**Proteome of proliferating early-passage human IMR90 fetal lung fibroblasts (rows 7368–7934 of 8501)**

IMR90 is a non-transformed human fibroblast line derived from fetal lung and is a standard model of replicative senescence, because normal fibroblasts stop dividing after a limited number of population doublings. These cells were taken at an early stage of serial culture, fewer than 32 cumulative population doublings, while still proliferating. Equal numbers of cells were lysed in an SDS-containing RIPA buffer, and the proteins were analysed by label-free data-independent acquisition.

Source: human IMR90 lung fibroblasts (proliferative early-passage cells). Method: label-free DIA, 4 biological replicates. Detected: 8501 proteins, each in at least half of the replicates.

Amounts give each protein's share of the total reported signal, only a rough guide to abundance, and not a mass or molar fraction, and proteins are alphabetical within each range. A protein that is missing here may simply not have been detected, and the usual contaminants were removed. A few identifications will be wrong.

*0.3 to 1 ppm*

ABCG2
ABHD13
ABHD2
ABHD4
ACADS
ADAMTS12
ADAT1
ADCY7
AIG1
ALKBH7
AMMECR1L
APLF
ARHGAP32
ARHGAP42
ARHGEF10L
ARMCX4
ASH1L
ASXL2
ATPSCKMT
ATXN1L
B3GNT9
B4GALT2
BACH1
BARD1
BCL2
BLZF1
BRCA1
BRMS1L
BTBD10
C12orf43
C15orf40
C2CD3
CACUL1
CAMKMT
CAPN15
CASS4
CASTOR1
CBARP
CBX2
CCDC149
CCDC71
CCDC85B
CCDC91
CDC25B
CDYL2
CENPO
CENPU
CEP128
CFAP298-TCP10L
CHCHD4
CHTF8
CLIP4
CNNM2
CNOT8
CNTLN
COA6
COP1
CRCP
CWF19L2
DDX11
DDX60
DENND5B
DENND6A
DRAM2
DTX3
DYNC2I1
DYNC2LI1
E4F1
EEF1AKMT2
ELAC1
ELF1
ENTR1
ERO1B
F2RL2
FAAP100
FAM193A
FAM76B
FAM89B
FAM98C
FANCG
FBXL15
FBXL2
FBXO17
FBXO28
FBXO45
FBXW9
FKBPL
FLI1
FLRT3
GAN
GAS2L3
GFOD2
GPANK1
GPBP1
GPN2
GPR155
GSE1
GSTA4
GTSE1
HDAC5
HEPH
HERC3
HIC1
HJURP
HMGXB3
HS6ST1
HUS1
HVCN1
IFIT3
IFT140
IL32
IMPA2
INAFM2
ING1
INTS15
IP6K2
IRF6
ITPK1
ITPKA
JAG1
JMJD8
KANSL2
KCNN2
KCTD1
KCTD2
KIAA1549
KLHDC10
KLHL17
KLHL18
KLHL20
KLHL26
KLHL7
L1RE1
LIFR
LIMS2
LRIG2
LRP4
MAP2K6
MAP3K3
MAPK13
ME3
MECOM
MED19
MED26
MED28
MEF2A
MFSD14B
MGA
MIS18BP1
MTMR4
MTRF1L
MYORG
NAA80
NAV2
NBDY
NCKAP5L
NCOA6
NEK3
NEK4
NFKBIL1
NOL4L
NR2C1
NRIP1
NTHL1
NUDT14
PAG1
PCDHGA12
PDCD7
PDE4B
PFKFB2
PHETA1
PHF10
PHF20
PIAS2
PIAS3
PIMREG
PLEKHA8
PLPP2
PLXDC2
PPCDC
PRDM2
PRICKLE2
PRKCE
PRR14
PRR14L
PRR16
PRUNE1
PUSL1
R3HCC1L
RAB3IL1
RAB7B
RAD51AP1
RAD54B
RASGRF2
RCCD1
RECQL5
REEP2
REL
RGL1
RGPD6
RGS3
RIN2
RMI1
RNF150
RNF216
RNPEPL1
ROR2
RPGRIP1L
RYK
SAMD9L
SASS6
SAT2
SDHAF2
SEMA3F
SEMA5A
SENP2
SERAC1
SGCE
SH3RF3
SHQ1
SHROOM1
SLC22A4
SLC25A26
SLC25A38
SLC25A40
SLC25A44
SLC30A4
SLC35D2
SLX4
SNAPC3
SNX13
SPATA13
SPATA33
SPHK2
SREBF2
SSBP4
ST6GALNAC4
STK11
STRIP2
SUCO
SULT1A1
SUPT20H
SUPT7L
TAF1
TAF5L
TAF8
TAPBPL
TDRP
TENM4
TGFB2
THBS2
TIMM10
TINF2
TMCO6
TMEM120B
TMEM219
TMEM222
TMT1B
TMTC1
TNIP2
TNK2
TNRC18
TOMM40L
TRAM1L1
TRERF1
TRMT10A
TRPA1
TSEN2
TSPAN5
TSPYL4
TTC19
UBE3D
UNK
USP30
VEGFC
VPS72
WDR19
WDR89
WTIP
ZBTB21
ZBTB47
ZBTB9
ZC3H12C
ZC3H3
ZDHHC12
ZDHHC6
ZFYVE27
ZMYND19
ZNF146
ZNF277
ZNF3
ZNF608
ZNF654
ZNF791
ZNF827
ZNF845
ZNF865
ZSWIM9

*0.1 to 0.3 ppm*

ABCA2
ABCD4
ACVR2A
ADAMTSL1
ADCK5
ADGRG6
ADRB2
AEBP1
AEN
AFF1
AFG1L
AIRIM
AJUBA
ALDH1A3
ANKRD26
ANO8
ARHGAP24
ARRB1
ARRDC3
ASTE1
ATG4C
ATP10A
ATXN7
B3GNT2
BBS2
BBS7
BBS9
BCL2L12
BCL3
BCL7B
BTBD8
C16orf87
C1QTNF5
C6orf132
C9orf72
CABLES2
CARD10
CBX4
CCDC28A
CCT6B
CD4
CDC7
CENPK
CHFR
CHSY3
CIR1
CLCN4
CLDN1
CLTCL1
CMC2
CNTROB
COBLL1
CORIN
CPAP
CPED1
CRY1
CTH
CUL9
DAAM1
DALRD3
DCAF15
DCP2
DDX60L
DENND4A
DEPDC7
DET1
DIXDC1
DNAJB5
DONSON
DUSP1
EBAG9
EEF2KMT
EME1
EML5
EPDR1
ESCO2
ESRRA
ETV3
EYA4
FAM171B
FAM200C
FAM20C
FANCB
FBRS
FBXL19
FBXL6
FBXO42
FBXO44
FCSK
FERMT1
FUNDC1
FUOM
FYN
GABBR2
GCA
GDPGP1
GLI3
GPATCH2
GRAMD1B
GSDMA
GTF2IRD1
GTF3A
GYG2
HASPIN
HAUS7
HDAC8
HECA
HEMK1
HIVEP2
HSPBAP1
IKBKE
IL1RAP
ILRUN
INO80E
INPP5B
IRAK2
IRF2
ITGBL1
JADE1
JOSD2
KCTD18
KLHL25
LACC1
LIN9
LMO4
LRR1
LSM11
MAGI3
MAMDC2
MAN1C1
MAPK11
MAPKAPK5
MARCHF7
MARK4
MCC
MED31
MEGF8
METAP1D
MINDY1
MLX
MORC4
MSL1
MTF1
MTF2
MUL1
MVB12B
MYBL1
MYRF
NABP2
NBEA
NDST2
NECTIN1
NFKBIE
NGRN
NHSL1
NRG1
NSD1
NUDT18
NXT1
OGFOD2
P4HA3
PAGR1
PAN2
PAQR7
PBX1
PBX3
PCBP4
PCGF5
PHF19
PHLPP2
PHTF2
PLCL2
PLEKHG3
PLEKHG4
PLEKHG5
PNKD
POC5
POLI
POLR3H
PPDPF
PPP1R13B
PPP2R3C
PPTC7
PRRX2
PRUNE2
PSG4
PWWP3A
PXYLP1
RFWD3
RFX7
RFXANK
RHBDD1
RHOQ
RIN3
RLIM
RMND5B
RNF10
RNF138
RNF141
RNF145
RNF19A
ROGDI
RRAD
RXYLT1
SENP7
SEPSECS
SERGEF
SLC14A1
SLC25A28
SLC25A35
SLC35C2
SLC38A4
SLC46A1
SMAD6
SMPD2
SNCAIP
SNCG
SNN
SPATA2
SPPL3
SSNA1
STIL
STK26
STN1
SUSD5
TADA2B
TAF1C
TBC1D12
TBC1D16
TBC1D22B
TENT2
TENT4A
TEPSIN
THBS4
THSD4
TMEM39A
TNFRSF10A
TNRC6C
TOM1L1
TP53
TPGS1
TRAF3IP2
TRAF5
TRIM62
TRMT61B
TRPC4
TRPS1
TSEN54
TTC12
TTF1
TXNDC16
TXNL4B
UPF3A
USB1
VEPH1
WBP1L
XRCC3
YAE1
ZBTB33
ZBTB40
ZFAND5
ZFHX3
ZNF280D
ZNF414
ZNF417
ZNF672
ZNF770
ZNF773
ZZZ3